# mdoG (Glucans biosynthesis protein G), Escherichia coli

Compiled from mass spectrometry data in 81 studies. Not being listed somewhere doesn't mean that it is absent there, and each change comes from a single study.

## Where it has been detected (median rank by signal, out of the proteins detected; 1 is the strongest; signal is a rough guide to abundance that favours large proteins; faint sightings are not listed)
cultured cells (Escherichia coli with Escherichia virus T7) — no. 250 of 2700 (1 study)
cultured cells — no. 310 of 1600 (67 studies, middle half 270 to 400)
cultured cells (Escherichia coli with Eggerthella lenta) — no. 310 of 1300 (1 study)
adhered cells — no. 300 of 1000 (1 study)
cultured cells (Escherichia coli with Escherichia phage hildybeyeler) — no. 470 of 2400 (1 study)
cultured cells (Escherichia coli with Piromyces finnis) — no. 390 of 1600 (1 study)
biofilm — no. 450 of 2100 (2 studies, 380 to 520)
SNU-C5 cells (Homo sapiens with Escherichia coli) — no. 4800 of 9100 (1 study)

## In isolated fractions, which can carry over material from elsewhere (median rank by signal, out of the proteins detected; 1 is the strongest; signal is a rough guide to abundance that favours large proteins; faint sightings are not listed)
cultured cells, membrane vesicles, gradient fraction 2 — no. 55 of 760 (1 study)
cultured cells, ribosomes — no. 110 of 660 (1 study)
cultured cells, soluble fraction — no. 200 of 2100 (1 study)
cultured cells, cell surface — no. 140 of 700 (1 study)
cultured cells, soluble high molecular weight fraction — no. 240 of 1800 (1 study)
cultured cells, membrane vesicles, gradient fraction 3 — no. 230 of 1600 (1 study)
cultured cells, membrane vesicles, gradient fraction 10 — no. 200 of 1100 (1 study)
cultured cells, protein aggregates — no. 290 of 2400 (1 study)
culture medium (Escherichia phage lambda with Escherichia coli) — no. 230 of 1500 (1 study)
cultured cells, insoluble fraction — no. 270 of 2000 (2 studies, 68 to 470)
cultured cells, membrane vesicles, gradient fraction 11 — no. 290 of 1900 (1 study)
cultured cells, inclusion bodies — no. 230 of 1100 (1 study)
cultured cells, membranes — no. 320 of 2000 (1 study)
cultured cells, membrane vesicles — no. 290 of 1500 (1 study)
cultured cells, 20S particles — no. 250 of 1100 (1 study)
cultured cells, Tris-soluble fraction — no. 220 of 830 (1 study)
cultured cells, membrane vesicles, gradient fraction 6 — no. 340 of 2000 (1 study)
cultured cells, membrane vesicles, gradient fraction 5 — no. 350 of 2000 (1 study)
cultured cells, OOPS interphase — no. 260 of 1100 (1 study)
cultured cells, membrane vesicles, gradient fraction 7 — no. 380 of 2000 (1 study)
cultured cells, membrane vesicles, gradient fraction 8 — no. 390 of 2000 (1 study)
cultured cells, membrane vesicles, gradient fraction 4 — no. 400 of 2000 (1 study)
cultured cells, 30S ribosomal particles — no. 290 of 1000 (1 study)

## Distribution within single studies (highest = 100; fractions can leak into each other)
fractions of cultured cells: membrane vesicles, gradient fraction 2 100, membrane vesicles, gradient fraction 3 43, membrane vesicles, gradient fraction 11 33, membrane vesicles, gradient fraction 10 32, down to membrane vesicles, gradient fraction 8 27
fractions of cultured cells: Tris-soluble fraction 100, Tris/Triton X-100-soluble fraction 97, Tris/SDS-soluble fraction 39

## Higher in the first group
Escherichia coli K-12 cells | norvaline added vs no addition, editing-deficient IleRS with clpB deletion | 1.6-fold (n=4)
Escherichia coli ATCC 25922 grown to early stationary phase in Mueller-Hinton broth | nitroxoline-resistant mutant M10 vs wild type | 1.6-fold (n=4)
Escherichia coli cells grown in M9 minimal medium | glucose plus casamino acids vs glucose only, strain LY177 | 1.5-fold (n=3)
Escherichia coli BLR(DE3) cells grown in Luria Bertani broth | stationary phase (22 h) vs exponential phase (3 h) | 2.1-fold (n=5)
human SNU-C5 colorectal cancer cells | EPEC-0 infection (2 h) vs uninfected | 3.4-fold (n=2)
human SNU-C5 colorectal cancer cells | EPEC-1 infection (2 h) vs uninfected | 15-fold (n=2)
human SNU-C5 colorectal cancer cells | EPEC-2 infection (2 h) vs uninfected | 12-fold (n=2)
human SNU-C5 colorectal cancer cells | EPEC-1 TirAA infection (2 h) vs uninfected | 17-fold (n=2)

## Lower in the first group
OOPS interphase (protein-RNA adducts) from UV-cross-linked Escherichia coli K-12 DH5α cells grown in M9LB medium | early stationary phase vs exponential phase | 1.5-fold (n=3)

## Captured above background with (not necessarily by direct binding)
soluble lysate of Escherichia coli on Ni-NTA columns | Resc4 pull-down vs column without bait | 24-fold (n=2)

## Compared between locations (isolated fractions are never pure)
Escherichia coli K-12 MG1655 cells grown in LB to early stationary phase | Tris/SDS-soluble fraction vs Tris-soluble fraction | 2.3-fold lower (n=3)